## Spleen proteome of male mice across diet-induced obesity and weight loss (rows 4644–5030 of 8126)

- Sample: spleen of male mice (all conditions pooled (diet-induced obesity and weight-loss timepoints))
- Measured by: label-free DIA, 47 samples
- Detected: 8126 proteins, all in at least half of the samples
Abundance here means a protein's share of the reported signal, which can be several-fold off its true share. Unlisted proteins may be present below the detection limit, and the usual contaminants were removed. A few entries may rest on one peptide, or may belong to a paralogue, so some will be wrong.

Gpm6b (Neuronal membrane glycoprotein M6-b): 11 ppm; Prr14 (Proline-rich protein 14): 11 ppm; Plk1 (Serine/threonine-protein kinase PLK1): 11 ppm; Scoc (Short coiled-coil protein): 11 ppm; Ciao2b (Cytosolic iron-sulfur assembly component 2B): 11 ppm; Reep4 (Receptor expression-enhancing protein 4): 11 ppm, seen in 44 of 47; Cfap57 (Cilia- and flagella-associated protein 57): 11 ppm; Nwd2 (NACHT and WD repeat domain-containing protein 2): 11 ppm, seen in 43 of 47; Mtatp6 (ATP synthase F(0) complex subunit a): 11 ppm; Mrps11 (Small ribosomal subunit protein uS11m): 11 ppm; Serpind1 (Heparin cofactor 2): 11 ppm; Exoc3l4 (Exocyst complex component 3-like protein 4): 11 ppm; Mrps9 (Small ribosomal subunit protein uS9m): 11 ppm.
Fgfr1op2 (FGFR1 oncogene partner 2 homolog): 11 ppm; Nop14 (Nucleolar protein 14): 11 ppm; Tjp2 (Tight junction protein 2): 11 ppm; Polr1d (DNA-directed RNA polymerases I and III subunit RPAC2): 11 ppm; Zfp91 (E3 ubiquitin-protein ligase ZFP91): 11 ppm; Ssh3 (Protein phosphatase Slingshot homolog 3): 11 ppm; Hint3 (Adenosine 5'-monophosphoramidase HINT3): 11 ppm; Daglb (Diacylglycerol lipase-beta): 11 ppm; Polr1e (DNA-directed RNA polymerase I subunit RPA49): 11 ppm; Mtmr9 (Myotubularin-related protein 9): 11 ppm; Phip (PH-interacting protein): 11 ppm; Aar2 (Protein AAR2 homolog): 11 ppm; Rprd1a (Regulation of nuclear pre-mRNA domain-containing protein 1A): 11 ppm.
Arhgef18 (Rho guanine nucleotide exchange factor 18): 11 ppm; Mtm1 (Myotubularin): 11 ppm; Tox4 (TOX high mobility group box family member 4): 11 ppm; Med21 (Mediator of RNA polymerase II transcription subunit 21): 11 ppm, seen in 34 of 47; St6gal1 (Beta-galactoside alpha-2,6-sialyltransferase 1): 11 ppm; Nbeal2 (Neurobeachin-like protein 2): 11 ppm; Stard3nl (STARD3 N-terminal-like protein): 11 ppm; Poglut2 (Protein O-glucosyltransferase 2): 11 ppm; Cyp27a1 (Sterol 26-hydroxylase, mitochondrial): 11 ppm; Diaph2 (Protein diaphanous homolog 2): 11 ppm; Ptbp2 (Polypyrimidine tract-binding protein 2): 11 ppm, seen in 46 of 47; Myo1a (Unconventional myosin-Ia): 11 ppm; Slc7a7 (Y+L amino acid transporter 1): 11 ppm.
Ston1 (Stonin-1): 11 ppm; Paxx (Protein PAXX): 11 ppm; Rbbp6 (E3 ubiquitin-protein ligase RBBP6): 11 ppm; Jup (Junction plakoglobin): 11 ppm; Maip1 (m-AAA protease-interacting protein 1, mitochondrial): 11 ppm; Capn5 (Calpain-5): 11 ppm; Thtpa (Thiamine-triphosphatase): 11 ppm; Cask (Peripheral plasma membrane protein CASK): 11 ppm; Plxna3 (Plexin-A3): 11 ppm, seen in 43 of 47; Atp5mc2/Atp5mc3/Atp5mc1 (ATP synthase F(0) complex subunit C2, mitochondrial): 11 ppm; Cog1 (Conserved oligomeric Golgi complex subunit 1): 11 ppm; Rreb1 (Ras-responsive element-binding protein 1): 11 ppm; Phax (Phosphorylated adapter RNA export protein): 11 ppm.
Pgpep1 (Pyroglutamyl-peptidase 1): 11 ppm; Pogz (Pogo transposable element with ZNF domain): 11 ppm; Coa3 (Cytochrome c oxidase assembly factor 3 homolog, mitochondrial): 11 ppm; Esam (Endothelial cell-selective adhesion molecule): 11 ppm; Stk3 (Serine/threonine-protein kinase 3): 11 ppm; Smad2 (Mothers against decapentaplegic homolog 2): 11 ppm; Bpnt2 (Golgi-resident adenosine 3',5'-bisphosphate 3'-phosphatase): 11 ppm; Ylpm1 (YLP motif-containing protein 1): 11 ppm; Sap130 (Histone deacetylase complex subunit SAP130): 11 ppm; Tmem9b (Transmembrane protein 9B): 11 ppm; Rdh10 (Retinol dehydrogenase 10): 11 ppm; Ascc1 (Activating signal cointegrator 1 complex subunit 1): 11 ppm; Ninj1 (Ninjurin-1): 11 ppm.
Gla (Alpha-galactosidase A): 11 ppm; Ppfibp2 (Liprin-beta-2): 11 ppm; Ube2g1 (Ubiquitin-conjugating enzyme E2 G1): 11 ppm; Trim47 (E3 ubiquitin-protein ligase TRIM47): 11 ppm; Odr4 (Protein odr-4 homolog): 11 ppm; Tor4a (Torsin-4A): 11 ppm; Dxo (Decapping and exoribonuclease protein): 11 ppm; Il1r1 (Interleukin-1 receptor type 1): 11 ppm, seen in 44 of 47; Dnajc5 (DnaJ homolog subfamily C member 5): 11 ppm; Tbl1x (F-box-like/WD repeat-containing protein TBL1X): 11 ppm; Mrps25 (Small ribosomal subunit protein mS25): 11 ppm; Aipl1 (Aryl-hydrocarbon-interacting protein-like 1): 11 ppm, seen in 34 of 47; Pmvk (Phosphomevalonate kinase): 11 ppm, seen in 46 of 47.
Myl11 (Myosin regulatory light chain 11): 11 ppm; Gon4l (GON-4-like protein): 11 ppm; Utp25 (U3 small nucleolar RNA-associated protein 25 homolog): 11 ppm; Plscr1 (Phospholipid scramblase 1): 11 ppm, seen in 45 of 47; Spg7 (Mitochondrial inner membrane m-AAA protease component paraplegin): 11 ppm; Med28 (Mediator of RNA polymerase II transcription subunit 28): 11 ppm, seen in 43 of 47; Eml1 (Echinoderm microtubule-associated protein-like 1): 11 ppm; Ctdnep1 (CTD nuclear envelope phosphatase 1): 11 ppm, seen in 43 of 47; Mrps24 (Small ribosomal subunit protein uS3m): 11 ppm; Igkv9-120 (Immunoglobulin kappa chain variable 9-120): 11 ppm; Gfra2 (GDNF family receptor alpha-2): 11 ppm; Efemp2 (EGF-containing fibulin-like extracellular matrix protein 2): 11 ppm; Nsmce3 (Non-structural maintenance of chromosomes element 3 homolog): 11 ppm.
Fdx2 (Ferredoxin-2, mitochondrial): 11 ppm; Alkbh3 (Alpha-ketoglutarate-dependent dioxygenase alkB homolog 3): 11 ppm; Chd1 (Chromodomain-helicase-DNA-binding protein 1): 11 ppm; Pam16 (Mitochondrial import inner membrane translocase subunit TIM16): 11 ppm; Map1b (Microtubule-associated protein 1B): 11 ppm; Tbc1d10b (TBC1 domain family member 10B): 11 ppm; Mfsd1 (Lysosomal dipeptide transporter MFSD1): 11 ppm; Slc25a45 (Solute carrier family 25 member 45): 11 ppm; Dctpp1 (dCTP pyrophosphatase 1): 11 ppm; Pias1 (E3 SUMO-protein ligase PIAS1): 11 ppm; Srgap2 (SLIT-ROBO Rho GTPase-activating protein 2): 11 ppm; Med25 (Mediator of RNA polymerase II transcription subunit 25): 11 ppm; Mix23 (Protein MIX23): 11 ppm.
Adnp (Activity-dependent neuroprotector homeobox protein): 11 ppm; Clpb (Mitochondrial disaggregase): 11 ppm; Tlr3 (Toll-like receptor 3): 11 ppm; Gadd45gip1 (Large ribosomal subunit protein mL64): 11 ppm; Dpp8 (Dipeptidyl peptidase 8): 11 ppm; Ang3 (Angiogenin-3): 11 ppm, seen in 37 of 47; Hpse (Heparanase): 11 ppm; Lage3 (EKC/KEOPS complex subunit Lage3): 11 ppm; P01750 (Ig heavy chain V region 102): 11 ppm; Gpcpd1 (Glycerophosphocholine phosphodiesterase GPCPD1): 11 ppm; Dcaf1 (DDB1- and CUL4-associated factor 1): 11 ppm; Cfi (Complement factor I): 10 ppm; Tmed3 (Transmembrane emp24 domain-containing protein 3): 10 ppm.
Ifngr1 (Interferon gamma receptor 1): 10 ppm; Phykpl (5-phosphohydroxy-L-lysine phospho-lyase): 10 ppm; Map4k4 (Mitogen-activated protein kinase kinase kinase kinase 4): 10 ppm; Vamp4 (Vesicle-associated membrane protein 4): 10 ppm; Utp14a (U3 small nucleolar RNA-associated protein 14 homolog A): 10 ppm; Selenok (Selenoprotein K): 10 ppm, seen in 46 of 47; Limd1 (LIM domain-containing protein 1): 10 ppm; Tle5 (TLE family member 5): 10 ppm; Akt2 (RAC-beta serine/threonine-protein kinase): 10 ppm; Isca1 (Iron-sulfur cluster assembly 1 homolog, mitochondrial): 10 ppm; Znf592 (Zinc finger protein 592): 10 ppm; Mrps6 (Small ribosomal subunit protein bS6m): 10 ppm; Tigar (Fructose-2,6-bisphosphatase TIGAR): 10 ppm.
Lrrk2 (Leucine-rich repeat serine/threonine-protein kinase 2): 10 ppm; Yipf3 (Protein YIPF3): 10 ppm; Ciao3 (Cytosolic iron-sulfur assembly component 3): 10 ppm; Atxn2 (Ataxin-2): 10 ppm; Dapp1 (Dual adapter for phosphotyrosine and 3-phosphotyrosine and 3-phosphoinositide): 10 ppm; Reep3 (Receptor expression-enhancing protein 3): 10 ppm; Armc1 (Armadillo repeat-containing protein 1): 10 ppm; Mettl1 (tRNA (guanine-N(7)-)-methyltransferase): 10 ppm; Supt20h (Transcription factor SPT20 homolog): 10 ppm, seen in 38 of 47; Myh14 (Myosin-14): 10 ppm; Arxes1/Arxes2 (Adipocyte-related X-chromosome expressed sequence 1): 10 ppm; Kiaa0319l (Dyslexia-associated protein KIAA0319-like protein): 10 ppm; Rad9a (Cell cycle checkpoint control protein RAD9A): 10 ppm.
Nop53 (Ribosome biogenesis protein NOP53): 10 ppm; Nfatc1 (Nuclear factor of activated T-cells, cytoplasmic 1): 10 ppm; Larp4b (La-related protein 4B): 10 ppm; Cpa2 (Carboxypeptidase A2): 10 ppm; Rgs14 (Regulator of G-protein signaling 14): 10 ppm; Pigt (GPI-anchor transamidase component PIGT): 10 ppm; Zc3h13 (Zinc finger CCCH domain-containing protein 13): 10 ppm; Golga7 (Golgin subfamily A member 7): 10 ppm; Naa30 (N-alpha-acetyltransferase 30): 10 ppm; Rnf130 (E3 ubiquitin-protein ligase RNF130): 10 ppm; Golt1b (Vesicle transport protein GOT1B): 10 ppm; Dennd2b (DENN domain-containing protein 2B): 10 ppm; Ifit1 (Antiviral innate immune response effector IFIT1): 10 ppm.
Tdrd3 (Tudor domain-containing protein 3): 10 ppm; Ppp1r14b (Protein phosphatase 1 regulatory subunit 14B): 10 ppm; Tm9sf1 (Transmembrane 9 superfamily member 1): 10 ppm; Pter (N-acetyltaurine hydrolase): 10 ppm; Tlr7 (Toll-like receptor 7): 10 ppm; Pold4 (DNA polymerase delta subunit 4): 10 ppm; Btd (Biotinidase): 10 ppm; Cyp2s1 (Cytochrome P450 2S1): 10 ppm; Smg9 (Nonsense-mediated mRNA decay factor SMG9): 10 ppm; Pde3b (cGMP-inhibited 3',5'-cyclic phosphodiesterase 3B): 10 ppm; Rmnd5a (E3 ubiquitin-protein ligase RMND5A): 10 ppm; Chaf1a (Chromatin assembly factor 1 subunit A): 10 ppm; Dph2 (2-(3-amino-3-carboxypropyl)histidine synthase subunit 2): 10 ppm.
Dnajc1 (DnaJ homolog subfamily C member 1): 10 ppm; Ssna1 (Microtubule nucleation factor SSNA1): 10 ppm; Dock4 (Dedicator of cytokinesis protein 4): 10 ppm; Dennd4c (DENN domain-containing protein 4C): 10 ppm; Cd4 (T-cell surface glycoprotein CD4): 10 ppm; Cks1b (Cyclin-dependent kinases regulatory subunit 1): 10 ppm; Map4k2 (Mitogen-activated protein kinase kinase kinase kinase 2): 10 ppm; Mtmr10 (Myotubularin-related protein 10): 10 ppm; Lmf1 (Lipase maturation factor 1): 10 ppm; Ap1s3 (AP-1 complex subunit sigma-3): 10 ppm, seen in 43 of 47; Cib1 (Calcium and integrin-binding protein 1): 10 ppm; Tmem176a (Transmembrane protein 176A): 10 ppm; Mcat (Malonyl-CoA-acyl carrier protein transacylase, mitochondrial): 10 ppm.
Taf6 (Transcription initiation factor TFIID subunit 6): 10 ppm; Atp2c1 (Calcium-transporting ATPase type 2C member 1): 10 ppm; Tmc8 (Transmembrane channel-like protein 8): 10 ppm; Pkd2 (Polycystin-2): 10 ppm, seen in 46 of 47; Mrpl1 (Large ribosomal subunit protein uL1m): 10 ppm; Ipcef1 (Interactor protein for cytohesin exchange factors 1): 10 ppm; Dnttip2 (Deoxynucleotidyltransferase terminal-interacting protein 2): 10 ppm; Fuom (Fucose mutarotase): 10 ppm; Aurkb (Aurora kinase B): 10 ppm; Trim33 (E3 ubiquitin-protein ligase TRIM33): 10 ppm; Gnaz (Guanine nucleotide-binding protein G(z) subunit alpha): 10 ppm; Leng8 (Leukocyte receptor cluster member 8 homolog): 10 ppm; Tgfbr3 (Transforming growth factor beta receptor type 3): 10 ppm.
Abhd6 (Monoacylglycerol lipase ABHD6): 10 ppm; Idua (Alpha-L-iduronidase): 10 ppm; Spc24 (Kinetochore protein Spc24): 10 ppm; Sppl2a (Signal peptide peptidase-like 2A): 10 ppm; Daam1 (Disheveled-associated activator of morphogenesis 1): 10 ppm; Tsen15 (tRNA-splicing endonuclease subunit Sen15): 10 ppm; Trnau1ap (tRNA selenocysteine 1-associated protein 1): 10 ppm, seen in 28 of 47; Azgp1 (Zinc-alpha-2-glycoprotein): 10 ppm; Pnkd (Probable thioesterase PNKD): 10 ppm; Rnf13 (E3 ubiquitin-protein ligase RNF13): 10 ppm; Wdr7 (WD repeat-containing protein 7): 10 ppm; Kxd1 (KxDL motif-containing protein 1): 10 ppm; Gde1 (Glycerophosphodiester phosphodiesterase 1): 10 ppm.
Xpnpep3 (Xaa-Pro aminopeptidase 3): 10 ppm; Ttc7a (Tetratricopeptide repeat protein 7A): 10 ppm; Carnmt1 (Carnosine N-methyltransferase): 10 ppm; Ints8 (Integrator complex subunit 8): 10 ppm; Snrnp35 (U11/U12 small nuclear ribonucleoprotein 35 kDa protein): 10 ppm, seen in 45 of 47; Ltn1 (E3 ubiquitin-protein ligase listerin): 10 ppm; Prph (Peripherin): 10 ppm; Slc66a2 (Solute carrier family 66 member 2): 10 ppm, seen in 46 of 47; Rrp8 (Ribosomal RNA-processing protein 8): 10 ppm; Med30 (Mediator of RNA polymerase II transcription subunit 30): 10 ppm; Mras (Ras-related protein M-Ras): 10 ppm, seen in 45 of 47; Utp11 (Probable U3 small nucleolar RNA-associated protein 11): 10 ppm; Map4k5 (Mitogen-activated protein kinase kinase kinase kinase 5): 10 ppm.
Tubgcp4 (Gamma-tubulin complex component 4): 10 ppm; Ltc4s (Leukotriene C4 synthase): 10 ppm; Smox (Spermine oxidase): 10 ppm, seen in 46 of 47; Alcam (CD166 antigen): 10 ppm; Chchd6 (MICOS complex subunit Mic25): 10 ppm; Rbmx2 (RNA-binding motif protein, X-linked 2): 10 ppm; Ldlrap1 (Low density lipoprotein receptor adapter protein 1): 10 ppm; Pip4p2 (Type 2 phosphatidylinositol 4,5-bisphosphate 4-phosphatase): 10 ppm; Pank3 (Pantothenate kinase 3): 10 ppm; Gcat (2-amino-3-ketobutyrate coenzyme A ligase, mitochondrial): 10 ppm; Mrps35 (Small ribosomal subunit protein mS35): 10 ppm; Nrbf2 (Nuclear receptor-binding factor 2): 10 ppm; Slc29a3 (Equilibrative nucleoside transporter 3): 10 ppm.
Slc35b4 (Nucleotide sugar transporter SLC35B4): 10 ppm, seen in 43 of 47; Pxdn (Peroxidasin homolog): 10 ppm; Cdk4 (Cyclin-dependent kinase 4): 10 ppm; Fchsd2 (F-BAR and double SH3 domains protein 2): 10 ppm; Neil1 (Endonuclease 8-like 1): 10 ppm; Clec12a (C-type lectin domain family 12 member A): 10 ppm; Slc7a2 (Cationic amino acid transporter 2): 10 ppm, seen in 39 of 47; Slc30a7 (Zinc transporter 7): 10 ppm; Gas6 (Growth arrest-specific protein 6): 10 ppm; Tcn2 (Transcobalamin-2): 10 ppm; Stab1 (Stabilin-1): 9.9 ppm; Wwp2 (NEDD4-like E3 ubiquitin-protein ligase WWP2): 9.9 ppm; Pex11b (Peroxisomal membrane protein 11B): 9.9 ppm.
Nadk2 (NAD kinase 2, mitochondrial): 9.9 ppm; Helb (DNA helicase B): 9.9 ppm; Stau1 (Double-stranded RNA-binding protein Staufen homolog 1): 9.9 ppm; Tbc1d10a (TBC1 domain family member 10A): 9.9 ppm; Nfam1 (NFAT activation molecule 1): 9.9 ppm; Crebbp (Histone lysine acetyltransferase CREBBP): 9.9 ppm; Rnf2 (E3 ubiquitin-protein ligase RING2): 9.9 ppm; Krt7 (Keratin, type II cytoskeletal 7): 9.9 ppm; Ifit3 (Interferon-induced protein with tetratricopeptide repeats 3): 9.9 ppm; Yif1b (Protein YIF1B): 9.9 ppm; Atxn3 (Ataxin-3): 9.9 ppm; Maea (E3 ubiquitin-protein transferase MAEA): 9.9 ppm; Ncor1 (Nuclear receptor corepressor 1): 9.9 ppm.
Dnaja4 (DnaJ homolog subfamily A member 4): 9.9 ppm; S100a16 (Protein S100-A16): 9.9 ppm; Trim56 (E3 ubiquitin-protein ligase TRIM56): 9.9 ppm; Exog (Nuclease EXOG, mitochondrial): 9.9 ppm; Usp38 (Ubiquitin carboxyl-terminal hydrolase 38): 9.9 ppm; Sugp1 (SURP and G-patch domain-containing protein 1): 9.9 ppm; Mrps7 (Small ribosomal subunit protein uS7m): 9.9 ppm; Atpaf1 (ATP synthase mitochondrial F1 complex assembly factor 1): 9.9 ppm; Mrps18b (Small ribosomal subunit protein mS40): 9.9 ppm; Bloc1s5 (Biogenesis of lysosome-related organelles complex 1 subunit 5): 9.8 ppm; Klf13 (Krueppel-like factor 13): 9.8 ppm; Gpr107 (Protein GPR107): 9.8 ppm; Naa35 (N-alpha-acetyltransferase 35, NatC auxiliary subunit): 9.8 ppm.
Senp3 (Sentrin-specific protease 3): 9.8 ppm; Tut4 (Terminal uridylyltransferase 4): 9.8 ppm; Fli1 (Friend leukemia integration 1 transcription factor): 9.8 ppm; Tmem87a (Transmembrane protein 87A): 9.8 ppm; Ube2b (Ubiquitin-conjugating enzyme E2 B): 9.8 ppm; Map2k3 (Dual specificity mitogen-activated protein kinase kinase 3): 9.8 ppm; Fbxl20 (F-box/LRR-repeat protein 20): 9.8 ppm; Sdsl (Serine dehydratase-like): 9.8 ppm; Wdr45 (WD repeat domain phosphoinositide-interacting protein 4): 9.8 ppm; Lztr1 (Leucine-zipper-like transcriptional regulator 1): 9.8 ppm; Khdrbs3 (KH domain-containing, RNA-binding, signal transduction-associated protein 3): 9.8 ppm; Larp4 (La-related protein 4): 9.8 ppm; Fibp (Acidic fibroblast growth factor intracellular-binding protein): 9.8 ppm.
Emb (Embigin): 9.8 ppm; Hykk (Hydroxylysine kinase): 9.8 ppm; Syne3 (Nesprin-3): 9.8 ppm; Cdkn2aipnl (CDKN2AIP N-terminal-like protein): 9.8 ppm; Sharpin (Sharpin): 9.8 ppm; Mef2d (Myocyte-specific enhancer factor 2D): 9.8 ppm; Wipi2 (WD repeat domain phosphoinositide-interacting protein 2): 9.8 ppm; Snapin (SNARE-associated protein Snapin): 9.8 ppm; Cog4 (Conserved oligomeric Golgi complex subunit 4): 9.8 ppm; Gpalpp1 (GPALPP motifs-containing protein 1): 9.8 ppm; Med14 (Mediator of RNA polymerase II transcription subunit 14): 9.8 ppm; Mthfd2 (Bifunctional methylenetetrahydrofolate dehydrogenase/cyclohydrolase, mitochondrial): 9.7 ppm; Dda1 (DET1- and DDB1-associated protein 1): 9.7 ppm.
Pdpk1 (3-phosphoinositide-dependent protein kinase 1): 9.7 ppm; Brms1l (Breast cancer metastasis-suppressor 1-like protein): 9.7 ppm, seen in 45 of 47; Wls (Protein wntless homolog): 9.7 ppm; Aurkaip1 (Small ribosomal subunit protein mS38): 9.7 ppm, seen in 46 of 47; Kank3 (KN motif and ankyrin repeat domain-containing protein 3): 9.7 ppm; Sde2 (Splicing regulator SDE2): 9.7 ppm; Sod3 (Extracellular superoxide dismutase [Cu-Zn]): 9.7 ppm; Nfatc3 (Nuclear factor of activated T-cells, cytoplasmic 3): 9.7 ppm; Pltp (Phospholipid transfer protein): 9.7 ppm; Cradd (Death domain-containing protein CRADD): 9.7 ppm; Acsf3 (Malonate--CoA ligase ACSF3, mitochondrial): 9.7 ppm; Bet1l (BET1-like protein): 9.7 ppm; Rfx1 (MHC class II regulatory factor RFX1): 9.7 ppm.
Ptpn18 (Tyrosine-protein phosphatase non-receptor type 18): 9.7 ppm; C9 (Complement component C9): 9.7 ppm; Cd55 (Complement decay-accelerating factor, GPI-anchored): 9.7 ppm; Tgs1 (Trimethylguanosine synthase): 9.7 ppm; Pou2af1 (POU domain class 2-associating factor 1): 9.7 ppm; Ubr2 (E3 ubiquitin-protein ligase UBR2): 9.7 ppm; Chd1l (Chromodomain-helicase-DNA-binding protein 1-like): 9.7 ppm; Timm8b (Mitochondrial import inner membrane translocase subunit Tim8 B): 9.6 ppm; Lrrc20 (Leucine-rich repeat-containing protein 20): 9.6 ppm; Sgpp1 (Sphingosine-1-phosphate phosphatase 1): 9.6 ppm; Slc9a1 (Sodium/hydrogen exchanger 1): 9.6 ppm; Deptor (DEP domain-containing mTOR-interacting protein): 9.6 ppm; Ypel5 (Protein yippee-like 5): 9.6 ppm.
Rpe65 (Retinoid isomerohydrolase): 9.6 ppm, seen in 24 of 47; Xirp2 (Xin actin-binding repeat-containing protein 2): 9.6 ppm, seen in 46 of 47; Kif13a (Kinesin-like protein KIF13A): 9.6 ppm; Mrps10 (Small ribosomal subunit protein uS10m): 9.6 ppm; Nexn (Nexilin): 9.6 ppm; Dennd5a (DENN domain-containing protein 5A): 9.6 ppm; Cep250 (Centrosome-associated protein CEP250): 9.6 ppm; Gle1 (mRNA export factor GLE1): 9.6 ppm; Impact (Protein IMPACT): 9.6 ppm; Dennd11 (DENN domain-containing protein 11): 9.6 ppm, seen in 46 of 47; Cers6 (Ceramide synthase 6): 9.6 ppm, seen in 43 of 47; Gba2 (Non-lysosomal glucosylceramidase): 9.6 ppm; Tmem38b (Trimeric intracellular cation channel type B): 9.6 ppm.
Mios (GATOR2 complex protein MIOS): 9.6 ppm; Phf14 (PHD finger protein 14): 9.6 ppm; Rbks (Ribokinase): 9.6 ppm; Syap1 (Synapse-associated protein 1): 9.6 ppm; Cox7a2l (Cytochrome c oxidase subunit 7A2-like, mitochondrial): 9.5 ppm; Pcmtd1 (Protein-L-isoaspartate O-methyltransferase domain-containing protein 1): 9.5 ppm; Tpmt (Thiopurine S-methyltransferase): 9.5 ppm; Slc27a1 (Long-chain fatty acid transport protein 1): 9.5 ppm; Skint5 (Selection and upkeep of intraepithelial T-cells protein 5): 9.5 ppm, seen in 32 of 47; Ccdc90b (Coiled-coil domain-containing protein 90B, mitochondrial): 9.5 ppm; Card19 (Caspase recruitment domain-containing protein 19): 9.5 ppm; Rsrc1 (Serine/Arginine-related protein 53): 9.5 ppm; Pxmp4 (Peroxisomal membrane protein 4): 9.5 ppm.
Dhx8 (ATP-dependent RNA helicase DHX8): 9.5 ppm; C8g (Complement component C8 gamma chain): 9.5 ppm; Abhd10 (Palmitoyl-protein thioesterase ABHD10, mitochondrial): 9.5 ppm; Bloc1s3 (Biogenesis of lysosome-related organelles complex 1 subunit 3): 9.5 ppm; Raf1 (RAF proto-oncogene serine/threonine-protein kinase): 9.5 ppm; Keap1 (Kelch-like ECH-associated protein 1): 9.5 ppm; Shank3 (SH3 and multiple ankyrin repeat domains protein 3): 9.5 ppm; Cpped1 (Serine/threonine-protein phosphatase CPPED1): 9.5 ppm; Map7d1 (MAP7 domain-containing protein 1): 9.5 ppm; Q3TQI7 (Splicing factor C9orf78 homolog): 9.5 ppm; Pacsin1 (Protein kinase C and casein kinase substrate in neurons protein 1): 9.4 ppm; Ctsw (Cathepsin W): 9.4 ppm; Brms1 (Breast cancer metastasis-suppressor 1 homolog): 9.4 ppm.
Ppp1r10 (Serine/threonine-protein phosphatase 1 regulatory subunit 10): 9.4 ppm; Aptx (Aprataxin): 9.4 ppm; Prkra (Interferon-inducible double-stranded RNA-dependent protein kinase activator A): 9.4 ppm; Rab3d (Ras-related protein Rab-3D): 9.4 ppm; Ces2c (Acylcarnitine hydrolase): 9.4 ppm; Ecsit (Evolutionarily conserved signaling intermediate in Toll pathway, mitochondrial): 9.4 ppm; Os9 (Protein OS-9): 9.4 ppm; Q8K039 (Uncharacterized protein KIAA1143 homolog): 9.4 ppm; Eif4ebp2 (Eukaryotic translation initiation factor 4E-binding protein 2): 9.4 ppm; Mrpl20 (Large ribosomal subunit protein bL20m): 9.4 ppm; Smn1 (Survival motor neuron protein): 9.4 ppm, seen in 39 of 47; Prkx (cAMP-dependent protein kinase catalytic subunit PRKX): 9.3 ppm, seen in 45 of 47; Hdac8 (Histone deacetylase 8): 9.3 ppm.
Pigu (GPI-anchor transamidase component PIGU): 9.3 ppm; Ogfod3 (2-oxoglutarate and iron-dependent oxygenase domain-containing protein 3): 9.3 ppm; Rabl6 (Rab-like protein 6): 9.3 ppm; Dcp2 (m7GpppN-mRNA hydrolase): 9.3 ppm, seen in 46 of 47; Mfap5 (Microfibrillar-associated protein 5): 9.3 ppm, seen in 44 of 47; Lman2l (VIP36-like protein): 9.3 ppm; Cd3e (T-cell surface glycoprotein CD3 epsilon chain): 9.3 ppm; Slc8a2 (Sodium/calcium exchanger 2): 9.3 ppm, seen in 37 of 47; Smg1 (Serine/threonine-protein kinase SMG1): 9.3 ppm; Dlg2 (Disks large homolog 2): 9.3 ppm.